**Ig-like domain-containing protein (A0A3Q2I2H1), Equus caballus**

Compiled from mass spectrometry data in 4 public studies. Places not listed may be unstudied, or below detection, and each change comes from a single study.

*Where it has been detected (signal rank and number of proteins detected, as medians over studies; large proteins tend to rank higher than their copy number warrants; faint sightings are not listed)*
deep digital flexor tendon [rank 880 of 3900 (1 study)]
common digital extensor tendon [rank 990 of 3800 (1 study)]
superficial digital flexor tendon [rank 1300 of 4600 (1 study)]
endometrium [rank 1200 of 2000 (1 study)]
right atrium [rank 1500 of 3000 (1 study)]
left atrium [rank 1700 of 3100 (1 study)]

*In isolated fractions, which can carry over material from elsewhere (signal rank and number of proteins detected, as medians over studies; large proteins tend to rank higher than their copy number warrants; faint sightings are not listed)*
blood plasma, depleted of abundant proteins [rank 76 of 930 (1 study)]